Arabidopsis thaliana GATB (Glutamyl-tRNA(Gln) amidotransferase subunit B, chloroplastic/mitochondrial) [Q9FV81]

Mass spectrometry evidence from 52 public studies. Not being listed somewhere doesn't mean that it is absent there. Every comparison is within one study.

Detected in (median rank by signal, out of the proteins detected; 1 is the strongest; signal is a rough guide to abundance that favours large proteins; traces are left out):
- leaf epidermis (Arabidopsis thaliana with Fusarium graminearum): no. 980 of 3600 (1 study)
- seedling: no. 1000 of 3900 (20 studies, middle half 920 to 1300)
- leaf: no. 880 of 2600 (13 studies, middle half 690 to 1200)
- rosette: no. 1000 of 3100 (4 studies, 740 to 1200)
- whole plant: no. 1300 of 4600 (5 studies, 1000 to 1600)
- leaf epidermis: no. 1400 of 3700 (1 study)
- shoot: no. 1500 of 4400 (5 studies, 1100 to 1800)
- seedling (Arabidopsis thaliana with Actinacidiphila cocklensis): no. 1200 of 2400 (1 study)
- seedling (Arabidopsis thaliana with Actinacidiphila bryophytorum): no. 1200 of 2400 (1 study)
- seed: no. 3300 of 7800 (1 study)
- cell suspension culture: no. 2800 of 4800 (1 study)
- root: no. 4100 of 7600 (3 studies, 2700 to 4500)

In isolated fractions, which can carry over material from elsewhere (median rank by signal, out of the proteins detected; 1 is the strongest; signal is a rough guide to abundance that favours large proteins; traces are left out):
- cotyledon, soluble fraction: no. 400 of 1800 (1 study)

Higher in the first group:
- 10 mM KNO3 vs 1 mM KNO3, in anac mutant, in roots of 11-day-old Arabidopsis thaliana seedlings: 2x (n=3)
- imbibed (48 h) vs after-ripened seeds, monosomal fraction, in seeds of Arabidopsis thaliana accession Col-0: 4.1x (n=3)
- 24 h white light vs 0 h (etiolated), in whole seedlings of Arabidopsis thaliana Col-0 grown 3 days in the dark: 2.5x (n=3)
- 48 h white light vs 0 h (etiolated), in whole seedlings of Arabidopsis thaliana Col-0 grown 3 days in the dark: 3.6x (n=3)
- 72 h white light vs 0 h (etiolated), in whole seedlings of Arabidopsis thaliana Col-0 grown 3 days in the dark: 3.7x (n=3)
- 96 h white light vs 0 h (etiolated), in whole seedlings of Arabidopsis thaliana Col-0 grown 3 days in the dark: 3.3x (n=3)

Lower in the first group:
- Cvi-0 vs Col-0, imbibed seeds, monosomal fraction, in seeds of Arabidopsis thaliana accession Cvi-0 vs seeds of Arabidopsis thaliana accession Col-0: 3.7x (n=3)
- Cvi-0 vs Col-0, imbibed seeds, polysomal fraction, in seeds of Arabidopsis thaliana accession Cvi-0 vs seeds of Arabidopsis thaliana accession Col-0: 3x (n=3)
- 150 mM NaCl for 2 days vs untreated, in Col-0, in seedlings of Arabidopsis thaliana Col-0: 1.7x (n=3)
- lincomycin vs untreated, in Col-0, in 6-day-old Arabidopsis thaliana Col-0 seedlings: 4.1x (n=3)
- lincomycin vs untreated, in gun1-102 mutant, in 6-day-old Arabidopsis thaliana gun1-102 mutant seedlings: 2.3x (n=3)
- nitrogen starvation vs control with nitrogen, in Arabidopsis thaliana Col-0 plants: 1.8x (n=4)
- nitrogen starvation vs control with nitrogen, in atg5 knockout, in Arabidopsis thaliana plants: 2.1x (n=4)
- nitrogen starvation vs control with nitrogen, in atg7 knockout, in Arabidopsis thaliana plants: 3.4x (n=4)
- nitrogen starvation vs control with nitrogen, in atg8 nine-gene mutant, in Arabidopsis thaliana plants: 3x (n=4)

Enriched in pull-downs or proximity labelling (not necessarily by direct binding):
- YFP-PAD4 pull-down vs YFP alone, in GFP-trap pull-downs from rosette leaves of Arabidopsis thaliana 6 h after Pf0-1 avrRps4 infiltration: quantified only in PAD4 WT (n=4)